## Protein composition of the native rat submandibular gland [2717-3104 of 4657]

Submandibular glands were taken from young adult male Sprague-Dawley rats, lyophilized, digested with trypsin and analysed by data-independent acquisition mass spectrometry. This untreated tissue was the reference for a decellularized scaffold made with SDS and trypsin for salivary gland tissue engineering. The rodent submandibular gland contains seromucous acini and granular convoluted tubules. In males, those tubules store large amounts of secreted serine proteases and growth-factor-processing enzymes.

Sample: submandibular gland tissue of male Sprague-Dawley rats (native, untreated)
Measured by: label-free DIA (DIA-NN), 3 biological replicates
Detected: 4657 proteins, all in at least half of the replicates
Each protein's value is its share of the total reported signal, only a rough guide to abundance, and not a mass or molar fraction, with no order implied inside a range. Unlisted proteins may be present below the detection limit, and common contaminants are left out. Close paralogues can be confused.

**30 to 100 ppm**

| Gene | Protein name |
| --- | --- |
| Abracl |  |
| Ace | Angiotensin-converting enzyme |
| Acy3 | N-acyl-aromatic-L-amino acid amidohydrolase (carboxylate-forming) |
| Ak1 | Adenylate kinase isoenzyme 1 |
| Bcas2 | Pre-mRNA-splicing factor SPF27 |
| C10h5orf15 | Similar to human chromosome 5 open reading frame 15 |
| Cdc40 | Pre-mRNA-processing factor 17 |
| Cdc42bpa | Serine/threonine-protein kinase MRCK alpha |
| Cog7 | Conserved oligomeric Golgi complex subunit 7 |
| Coq8a | Atypical kinase COQ8A, mitochondrial |
| Cracdl | CRACD like |
| Cyth1 | Cytohesin-1 |
| D2hgdh | D-2-hydroxyglutarate dehydrogenase, mitochondrial |
| Dhodh | Dihydroorotate dehydrogenase (quinone), mitochondrial |
| Edc3 | Enhancer of mRNA-decapping protein 3 |
| Ensa | Alpha-endosulfine |
| Fuca2 | Plasma alpha-L-fucosidase |
| Gmfb | Glia maturation factor beta |
| Gstm7 | Glutathione S-transferase Mu 7 |
| Gtf3c4 | General transcription factor IIIC subunit 4 |
| Kank4 | KN motif and ankyrin repeat domains 4 |
| Lman2l | Lectin, mannose-binding 2-like |
| Lsp1 | Lymphocyte-specific protein 1 |
| Macrod1 | ADP-ribose glycohydrolase MACROD1 |
| Marcksl1 | MARCKS-related protein |
| Mrpl14 | Large ribosomal subunit protein uL14m |
| Mrpl22 | Large ribosomal subunit protein uL22m |
| Mrps35 | Mitochondrial ribosomal protein S35 |
| Mtrex | Mtr4 exosome RNA helicase |
| Myo1b | Unconventional myosin-Ib |
| Nup205 | Nucleoporin 205 |
| Osbpl2 | Oxysterol-binding protein |
| Pin4 | Peptidyl-prolyl cis-trans isomerase |
| Plcb1 | 1-phosphatidylinositol 4,5-bisphosphate phosphodiesterase beta-1 |
| Plpp3 | Phospholipid phosphatase 3 |
| Ppp1r8 | Nuclear inhibitor of protein phosphatase 1 |
| Prkaa2 | 5'-AMP-activated protein kinase catalytic subunit alpha-2 |
| Prom1 | Prominin 1 |
| Prpf40a | Pre-mRNA processing factor 40 homolog A |
| Rabac1 | Prenylated Rab acceptor protein 1 |
| Rabep2 | Rab GTPase-binding effector protein 2 |
| Ralb | Ras-related protein Ral-B |
| Rasal1 | RAS protein activator like 1 |
| Rtraf | RNA transcription, translation and transport factor protein |
| Scn7a | Sodium channel protein type 7 subunit alpha |
| Scyl2 | SCY1-like protein 2 |
| Setd7 | Histone-lysine N-methyltransferase SETD7 |
| Slc2a1 | Solute carrier family 2, facilitated glucose transporter member 1 |
| Smc1a | Structural maintenance of chromosomes protein 1A |
| Stxbp5 | Syntaxin-binding protein 5 |
| Supv3l1 | ATP-dependent RNA helicase SUPV3L1, mitochondrial |
| Timm21 | Mitochondrial import inner membrane translocase subunit Tim21 |
| Tiprl | TIP41-like protein |
| Tmod2 | Tropomodulin-2 |
| Tmppe | Transmembrane protein with metallophosphoesterase domain |
| Tnpo2 | Transportin 2 |
| Trappc4 | Trafficking protein particle complex subunit 4 |
| Trim2 | Tripartite motif-containing protein 2 |
| Ubtf | Nucleolar transcription factor 1 |
| Uckl1 | Uridine-cytidine kinase |
| Unc119b | Malectin |
| Yipf6 | Protein YIPF6 |

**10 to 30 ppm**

| Gene | Protein name |
| --- | --- |
| 6430548M08Rikl | RIKEN cDNA 6430548M08 gene like |
| Aaas | Aladin WD repeat nucleoporin |
| Aak1 | AP2-associated protein kinase 1 |
| Abcb8 | Mitochondrial potassium channel ATP-binding subunit |
| Abcd3 | ATP-binding cassette sub-family D member 3 |
| Abcf3 | ATP-binding cassette sub-family F member 3 |
| Abhd6 | Monoacylglycerol lipase ABHD6 |
| Abraxas2 | Abraxas 2, BRISC complex subunit |
| Acbd5 | Acyl-CoA-binding domain-containing protein 5 |
| Acot11 | Acyl-coenzyme A thioesterase 11 |
| Acp2 | Lysosomal acid phosphatase |
| Acsl4 | Long-chain-fatty-acid--CoA ligase 4 |
| Acsl5 | Long-chain-fatty-acid--CoA ligase 5 |
| Adprh | ADP-ribosylhydrolase ARH1 |
| Ago2 | Protein argonaute-2 |
| Ahnak2 | AHNAK nucleoprotein 2 |
| Aldh1a3 | Retinaldehyde dehydrogenase 3 |
| Alkbh3 | Alpha-ketoglutarate-dependent dioxygenase alkB homolog 3 |
| Ankfy1 | Ankyrin repeat and FYVE domain containing 1 |
| Ankhd1 |  |
| Arhgef7 | Rho guanine nucleotide exchange factor 7 |
| Arpc5l | Actin-related protein 2/3 complex subunit 5-like protein |
| Arrb1 | Beta-arrestin-1 |
| Arsl | Steryl-sulfatase |
| Atp2b4 | Plasma membrane calcium-transporting ATPase 4 |
| Atp2c2 | Calcium-transporting ATPase type 2C member 2 |
| Atp7a | Copper-transporting ATPase 1 |
| Atp9a | Phospholipid-transporting ATPase |
| B3galt6 | Hexosyltransferase |
| B4galt4 | Beta-1,4-galactosyltransferase 4 |
| B4gat1 | Beta-1,4-glucuronyltransferase 1 |
| Bag2 | BAG family molecular chaperone regulator 2 |
| Baiap2l1 | BAR/IMD domain-containing adapter protein 2-like 1 |
| Bccip | BRCA2 and CDKN1A interacting protein |
| Bcl2l13 | Bcl2-like 13 |
| Birc6 | Dual E2 ubiquitin-conjugating enzyme/E3 ubiquitin-protein ligase BIRC6 |
| Bpgm | Phosphoglycerate mutase |
| Bsdc1 | BSD domain containing 1 |
| Bspry | B box and SPRY domain-containing protein |
| Btd | Biotinidase |
| C5h1orf50 | Similar to human chromosome 1 open reading frame 50 |
| Ca5b | Carbonic anhydrase 5B, mitochondrial |
| Cab39 | Calcium binding protein 39 |
| Camk1 | Calcium/calmodulin-dependent protein kinase type 1 |
| Carm1 | Histone-arginine methyltransferase CARM1 |
| Ccdc124 | Coiled-coil domain containing 124 |
| Ccdc91 | Coiled-coil domain-containing protein 91 |
| Ccdc93 | Coiled-coil domain-containing protein 93 |
| Cct2 | T-complex protein 1 subunit beta |
| Ccz1 | CCZ1 homolog, vacuolar protein trafficking and biogenesis associated |
| Cd1d | Antigen-presenting glycoprotein CD1d |
| Cd36 | Platelet glycoprotein 4 |
| Cdc42bpb | Serine/threonine-protein kinase MRCK beta |
| Cdc42ep1 | Cdc42 effector protein 1 |
| Cdk11b | Cyclin-dependent kinase 11B |
| Cdk9 | Cyclin-dependent kinase 9 |
| Cfdp1 | Craniofacial development protein 1 |
| Chd4 | Chromodomain-helicase-DNA-binding protein 4 |
| Chid1 | Chitinase domain-containing protein 1 |
| Chkb | Choline/ethanolamine kinase |
| Chmp7 | Charged multivesicular body protein 7 |
| Cirbp | Cold-inducible RNA-binding protein |
| Cmc4 | C-X9-C motif containing 4 |
| Cnot10 | CCR4-NOT transcription complex subunit 10 |
| Cog6 | Conserved oligomeric Golgi complex subunit 6 |
| Cops7a | COP9 signalosome subunit 7A |
| Cpped1 | Serine/threonine-protein phosphatase CPPED1 |
| Crebbp | Histone lysine acetyltransferase CREBBP |
| Crybg3 | Crystallin beta-gamma domain containing 3 |
| Csad | Cysteine sulfinic acid decarboxylase |
| Csnk1d | Casein kinase I isoform delta |
| Cst3 | Cystatin-C |
| Ctps1 | CTP synthase |
| Ctps2 | CTP synthase 2 |
| Cygb | Cytoglobin |
| Dbr1 | Lariat debranching enzyme |
| Dclk1 | Doublecortin-like kinase 1 |
| Ddx23 | RNA helicase |
| Dennd2b | DENN domain containing 2B |
| Des | Desmin |
| Dgat1 | O-acyltransferase |
| Dhfr | Dihydrofolate reductase |
| Dhrs1 | Dehydrogenase/reductase 1 |
| Dhrs7b | Dehydrogenase/reductase SDR family member 7B |
| Dnajb12 | DnaJ heat shock protein family (Hsp40) member B12 |
| Dnajc25 | DnaJ homolog subfamily C member 25 |
| Echdc1 | Ethylmalonyl-CoA decarboxylase |
| Eefsec | Selenocysteine-specific elongation factor |
| Eepd1 | Endonuclease/exonuclease/phosphatase family domain-containing protein 1 |
| Efcab14 | EF-hand calcium binding domain 14 |
| Efhd2 | EF-hand domain-containing protein D2 |
| Emc4 | ER membrane protein complex subunit 4 |
| Eng | Endoglin |
| Engase | mannosyl-glycoprotein endo-beta-N-acetylglucosaminidase |
| Enpp1 | Ectonucleotide pyrophosphatase/phosphodiesterase family member 1 |
| ENSRNOG00000065952 |  |
| Entpd1 | Ectonucleoside triphosphate diphosphohydrolase 1 |
| Ephb4 | receptor protein-tyrosine kinase |
| Epn1 | Epsin-1 |
| Erh | Enhancer of rudimentary homolog |
| Esrra | Steroid hormone receptor ERR1 |
| Exoc1 | Exocyst complex component 1 |
| F9 | Coagulation factor IX |
| Faah | Fatty-acid amide hydrolase 1 |
| Fam107b | Protein FAM107B |
| Fam111a | FAM111 trypsin like peptidase A |
| Fam120c | Family with sequence similarity 120 member C |
| Fam174b | Family with sequence similarity 174, member B |
| Fam234a | Protein FAM234A |
| Fblim1 | Filamin-binding LIM protein 1 |
| Fbln5 | Fibulin-5 |
| Fcgrt | IgG receptor FcRn large subunit p51 |
| Fcsk | Fucose kinase |
| Fdxr | NADPH:adrenodoxin oxidoreductase, mitochondrial |
| Fkbp10 | peptidylprolyl isomerase |
| Fnta | Protein farnesyltransferase/geranylgeranyltransferase type-1 subunit alpha |
| Fpgt | Fucose-1-phosphate guanylyltransferase |
| Fxn | Frataxin, mitochondrial |
| Gatad2b | GATA zinc finger domain containing 2B |
| Gcc1 | GRIP and coiled-coil domain-containing protein 1 |
| Git1 | ARF GTPase-activating protein GIT1 |
| Glrx5 | Glutaredoxin-related protein 5, mitochondrial |
| Glyr1 | Cytokine-like nuclear factor N-PAC |
| Gnaq | Guanine nucleotide-binding protein G(q) subunit alpha |
| Gnl1 | Guanine nucleotide-binding protein-like 1 |
| Gnpnat1 | Glucosamine 6-phosphate N-acetyltransferase |
| Golga1 | Golgin subfamily A member 1 |
| Gosr1 | Golgi SNAP receptor complex member 1 |
| Gsta3 | Glutathione S-transferase alpha-3 |
| Gys1 | Glycogen [starch] synthase, muscle |
| H6pd | GDH/6PGL endoplasmic bifunctional protein |
| Hacl1 | 2-hydroxyacyl-CoA lyase 1 |
| Hectd1 | E3 ubiquitin-protein ligase |
| Hibch | 3-hydroxyisobutyryl-CoA hydrolase, mitochondrial |
| Hint3 | Adenosine 5'-monophosphoramidase HINT3 |
| Hk2 | Hexokinase-2 |
| Hnrnph3 | Heterogeneous nuclear ribonucleoprotein H3 |
| Hscb | HscB mitochondrial iron-sulfur cluster co-chaperone |
| Hspa12a | Heat shock 70 kDa protein 12A |
| Hspa14 | Heat shock 70 kDa protein 14 |
| Htatip2 | Protein HTATIP2 |
| Huwe1 | E3 ubiquitin-protein ligase HUWE1 |
| Hycc2 | Hyccin PI4KA lipid kinase complex subunit 2 |
| Icam2 | Intercellular adhesion molecule 2 |
| Ier3ip1 | Immediate early response 3-interacting protein 1 |
| Igbp1 | Immunoglobulin-binding protein 1 |
| Ik | Protein Red |
| Insr | Insulin receptor |
| Irgq | Immunity-related GTPase Q |
| Itch | E3 ubiquitin-protein ligase |
| Itgav | Integrin alpha-V |
| Itih1 | Inter-alpha-trypsin inhibitor heavy chain H1 |
| Itih5 | Inter-alpha-trypsin inhibitor heavy chain 5 |
| Jpt1 | Jupiter microtubule associated homolog 1 |
| Kdsr | 3-dehydrosphinganine reductase |
| Klc2 | Kinesin light chain |
| Kpna1 | Importin subunit alpha-5 |
| Kpna4 | Karyopherin subunit alpha 4 |
| Lancl2 | LanC-like protein 2 |
| Lcmt1 | Leucine carboxyl methyltransferase 1 |
| Lcn12 | Complement C8 gamma chain |
| Lgals5 | Galectin-5 |
| Lig3 | DNA ligase |
| Lsr | Lipolysis-stimulated lipoprotein receptor |
| Ltn1 | E3 ubiquitin-protein ligase listerin |
| Lztfl1 | Leucine zipper transcription factor-like protein 1 |
| Maged2 | Melanoma-associated antigen D1 |
| Maip1 | m-AAA protease-interacting protein 1, mitochondrial |
| Mark3 | MAP/microtubule affinity-regulating kinase 3 |
| Mbd2 | Methyl-CpG binding domain protein 2 |
| Me2 | Malic enzyme |
| Mfge8 | Lactadherin |
| Mgat1 | Alpha-1,3-mannosyl-glycoprotein 2-beta-N-acetylglucosaminyltransferase |
| Mgmt | Methylated-DNA--protein-cysteine methyltransferase |
| Minpp1 | Multiple inositol polyphosphate phosphatase 1 |
| Mmab | Metabolism of cobalamin associated B |
| Mospd2 | Motile sperm domain-containing protein 2 |
| Mrpl11 | Large ribosomal subunit protein uL11m |
| Mrpl13 | Mitochondrial ribosomal protein L13 |
| Mrpl37 | Large ribosomal subunit protein mL37 |
| Mrpl58 | Large ribosomal subunit protein mL62 |
| Mrps23 | Small ribosomal subunit protein mS23 |
| Mt-atp6 | ATP synthase F(0) complex subunit a |
| Mtfr1l | Mitochondrial fission regulator 1-like |
| Mtmr1 | phosphatidylinositol-3,5-bisphosphate 3-phosphatase |
| Mtpn | Myotrophin |
| Mvd | Diphosphomevalonate decarboxylase |
| Myo1e | Unconventional myosin-Ie |
| Myo6 | Unconventional myosin-VI |
| Mzb1 | Marginal zone B- and B1-cell-specific protein |
| Naa50 | N-alpha-acetyltransferase 50 |
| Naaladl2 | N-acetylated alpha-linked acidic dipeptidase-like 2 |
| Nadk | NAD kinase |
| Ncoa5 | Nuclear receptor coactivator 5 |
| Ndrg1 | Protein NDRG1 |
| Ndufaf2 | NADH:ubiquinone oxidoreductase complex assembly factor 2 |
| Ngly1 | Peptide-N(4)-(N-acetyl-beta-glucosaminyl)asparagine amidase |
| Nhlrc3 |  |
| Nmi | N-myc (and STAT) interactor |
| Nop2 | Nucleolar protein 1 |
| Nsdhl | Sterol-4-alpha-carboxylate 3-dehydrogenase, decarboxylating |
| Nt5c2 | Cytosolic purine 5'-nucleotidase |
| Ntaq1 | Protein N-terminal glutamine amidohydrolase |
| Nup133 | Nuclear pore complex protein Nup133 |
| Nup153 | Nuclear pore complex protein Nup153 |
| Nup37 | Nucleoporin Nup37 |
| Ostm1 | Osteoclastogenesis associated transmembrane protein 1 |
| Pacsin3 | Protein kinase C and casein kinase substrate in neurons 3 |
| Pakap | Paralemmin A kinase anchor protein |
| Pals2 | Protein associated with LIN7 2, MAGUK p55 family member |
| Pcyt1a | Choline-phosphate cytidylyltransferase A |
| Pde12 | 2',5'-phosphodiesterase 12 |
| Pex19 | Peroxisomal biogenesis factor 19 |
| Pf4 | Platelet factor 4 |
| Pgm5 | Phosphoglucomutase-like protein 5 |
| Pi4k2b | Phosphatidylinositol 4-kinase type 2-beta |
| Pigo | Phosphatidylinositol glycan anchor biosynthesis, class O |
| Pik3c3 | Phosphatidylinositol 3-kinase catalytic subunit type 3 |
| Pip4p2 | Type 2 phosphatidylinositol 4,5-bisphosphate 4-phosphatase |
| Pld4 | Phospholipase D family, member 4 |
| Pnkp | Polynucleotide kinase 3'-phosphatase |
| Pnpt1 | polyribonucleotide nucleotidyltransferase |
| Polr2c | DNA-directed RNA polymerase II subunit RPB3 |
| Ppfibp2 | PPFIA binding protein 2 |
| Ppic | Peptidyl-prolyl cis-trans isomerase |
| Ppil3 | Peptidyl-prolyl cis-trans isomerase-like 3 |
| Ppl | Periplakin |
| Ppm1h | Protein phosphatase 1H |
| Ppp2r1a | Protein phosphatase 2 scaffold subunit A alpha |
| Ppp4r2 | Protein phosphatase 4, regulatory subunit 2 |
| Ppt1 | Palmitoyl-protein thioesterase 1 |
| Prkag1 | 5'-AMP-activated protein kinase subunit gamma-1 |
| Prkci | Protein kinase C iota type |
| Prmt1 | Protein arginine N-methyltransferase 1 |
| Prmt5 | Protein arginine N-methyltransferase 5 |
| Prpf31 |  |
| Prxl2b | Prostamide/prostaglandin F synthase |
| Psmc6 | 26S proteasome regulatory subunit 10B |
| Psmd13 | 26S proteasome non-ATPase regulatory subunit 13 |
| Pspc1 | Paraspeckle component 1 |
| Ptcd3 | Small ribosomal subunit protein mS39 |
| Pter | N-acetyltaurine hydrolase |
| Ptgr1 | Prostaglandin reductase 1 |
| Ptpn23 | Tyrosine-protein phosphatase non-receptor type 23 |
| Pxn | Paxillin |
| Q642A4 | UPF0598 protein C8orf82 homolog |
| Qki | KH domain-containing RNA-binding protein QKI |
| Rab8a | Ras-related protein Rab-8A |
| Rab8b | Ras-related protein Rab-8B |
| Rbm10 | RNA-binding protein 10 |
| Rbm4b | RNA-binding protein 4B |
| Rbms2 | RNA binding motif, single stranded interacting protein 2 |
| Reep3 | Receptor accessory protein 3 |
| Reep4 | Receptor expression-enhancing protein 4 |
| Rell1 | RELT-like 1 |
| Rftn1 | Raftlin lipid raft linker 1 |
| Rhot2 | Mitochondrial Rho GTPase 2 |
| Rnf114 | E3 ubiquitin-protein ligase RNF114 |
| Rock2 | Rho-associated protein kinase 2 |
| Rpe | Ribulose-phosphate 3-epimerase |
| Rps6kb1 | Ribosomal protein S6 kinase beta-1 |
| RT1-Db1 | Rano class II histocompatibility antigen, D-1 beta chain |
| Ruvbl2 | RuvB-like helicase |
| Scarb2 | Lysosome membrane protein 2 |
| Sec24b | SEC24 homolog B, COPII coat complex component |
| Serpinb8 | Serpin B12 |
| Setd3 | Actin-histidine N-methyltransferase |
| Sfr1 | Swi5-dependent recombination DNA repair protein 1 homolog |
| Sgpl1 | Sphingosine-1-phosphate lyase 1 |
| Sgpp1 | Sphingosine-1-phosphate phosphatase 1 |
| Sh3bgrl3 | SH3 domain-binding glutamic acid-rich-like protein 3 |
| Sh3bp4 | SH3 domain-binding protein 4 |
| Sik3 | Serine/threonine-protein kinase SIK3 |
| Slc1a3 | Excitatory amino acid transporter 1 |
| Slc1a5 | Neutral amino acid transporter B(0) |
| Slc30a9 | Proton-coupled zinc antiporter SLC30A9, mitochondrial |
| Slc43a2 | Large neutral amino acids transporter small subunit 4 |
| Slc7a2 | Cationic amino acid transporter 2 |
| Snca | Alpha-synuclein |
| Sncg | Gamma-synuclein |
| Snrpf | Small nuclear ribonucleoprotein F |
| Spint2 | Kunitz-type protease inhibitor 2 |
| Sppl2a | Signal peptide peptidase-like 2A |
| Sqstm1 | Sequestosome-1 |
| Srpk2 | non-specific serine/threonine protein kinase |
| Srpx | Sushi repeat-containing protein SRPX |
| Stag2 | Cohesin subunit SA |
| Stam | Signal transducing adaptor molecule |
| Steap3 | Metalloreductase STEAP3 |
| Stim2 | Stromal interaction molecule 2 |
| Strip1 | Striatin-interacting protein 1 |
| Stx17 | Syntaxin-17 |
| Stx4 | Syntaxin-4 |
| Stx8 | Syntaxin-8 |
| Stxbp1 | Syntaxin-binding protein 1 |
| Synj2bp | Synaptojanin-2-binding protein |
| Tbc1d8b | TBC1 domain family member 8B |
| Them7 | Thioesterase superfamily member 7 |
| Timm44 | Mitochondrial import inner membrane translocase subunit TIM44 |
| Tjp3 | Tight junction protein 3 |
| Tle3 | Transducin-like enhancer protein 3 |
| Tmco4 | Transmembrane and coiled-coil domain-containing protein 4 |
| Tmem181 | Transmembrane protein 181 |
| Tmem230 | Transmembrane protein 230 |
| Tns4 | Tensin-4 |
| Tspo | Translocator protein |
| Tusc3 | Tumor suppressor candidate 3 |
| Ube2r2 | Ubiquitin-conjugating enzyme E2R 2 |
| Umps | Uridine 5'-monophosphate synthase |
| Usp16 | Ubiquitin carboxyl-terminal hydrolase 16 |
| Usp19 | Ubiquitin carboxyl-terminal hydrolase 19 |
| Usp6nl | USP6 N-terminal-like protein |
| Vac14 | Protein VAC14 homolog |
| Vps11 | Vacuolar protein sorting-associated protein 11 homolog |
| Vps13c | Vacuolar protein sorting 13 homolog C |
| Vps26c | Vacuolar protein sorting-associated protein 26C |
| Vps35l | VPS35 endosomal protein-sorting factor-like |
| Vps51 | Vacuolar protein sorting-associated protein 51 homolog |
| Wdr48 | WD repeat-containing protein 48 |
| Wdr77 | Methylosome protein WDR77 |
| Wipi2 | WD repeat domain phosphoinositide-interacting protein 2 |
| Xrcc1 | DNA repair protein XRCC1 |
| Xrcc5 | X-ray repair cross-complementing protein 5 |
| Yme1l1 | ATP-dependent zinc metalloprotease YME1L1 |
| Zbtb7a | Zinc finger and BTB domain-containing protein 7A |
| Zc3hav1 | Zinc finger CCCH-type antiviral protein 1 |